## Small molecules identified in raw tubers of the purple-fleshed potato cultivar Purple Majesty (Solanum tuberosum)

Raw tubers of Purple Majesty, a potato cultivar with deep purple flesh, were profiled by reversed-phase liquid chromatography coupled to tandem mass spectrometry in positive ion mode. Compounds were identified by matching their fragment spectra to reference libraries, so only a small subset of the tuber's metabolites can be named this way. Purple flesh colour in potato is due to anthocyanins, largely petunidin- and malvidin-based.

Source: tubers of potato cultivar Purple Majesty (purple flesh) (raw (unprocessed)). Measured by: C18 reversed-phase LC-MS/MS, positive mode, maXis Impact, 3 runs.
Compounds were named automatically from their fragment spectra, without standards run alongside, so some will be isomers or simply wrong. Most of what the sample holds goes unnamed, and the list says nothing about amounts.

Molecule	Runs found in
Adenine	3/3
Tryptophan	3/3
Tyrosine	3/3
Coumaroylputrescine	2/3
Feruloylputrescine	2/3
Feruloyltyramine	2/3

Three of the matched compounds are hydroxycinnamic acid amides: coumaroylputrescine, feruloylputrescine and feruloyltyramine, which are well-known phenolic amine conjugates in potato tubers and accumulate further on wounding. The remaining matches are the nucleobase adenine and the aromatic amino acids tryptophan and tyrosine.